Homo sapiens WFDC1, WAP four-disulfide core domain protein 1

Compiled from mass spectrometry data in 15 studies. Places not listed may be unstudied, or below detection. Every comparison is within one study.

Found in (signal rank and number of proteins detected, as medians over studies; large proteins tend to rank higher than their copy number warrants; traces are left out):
- blood serum  no. 350 of 1300 (1 study)
- aqueous humor  no. 490 of 1500 (2 studies, 400 to 590)
- cerebrospinal fluid  no. 440 of 1200 (7 studies, 340 to 570)
- amniotic fluid  no. 760 of 1800 (1 study)
- SK-MEL-239 cells  no. 2400 of 4700 (1 study)
- fibroblasts (Homo sapiens with Murine respirovirus)  no. 4000 of 7300 (1 study)
- fibroblasts  no. 4100 of 7300 (1 study)
- HFFF-TERT fibroblasts (Homo sapiens with human cytomegalovirus)  no. 5000 of 7300 (1 study)

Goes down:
- subarachnoid hemorrhage vs control, in cerebrospinal fluid from human patients: 1.6-fold (n=4)
- Alzheimer's disease vs control, in human cerebrospinal fluid: 2-fold (n=15)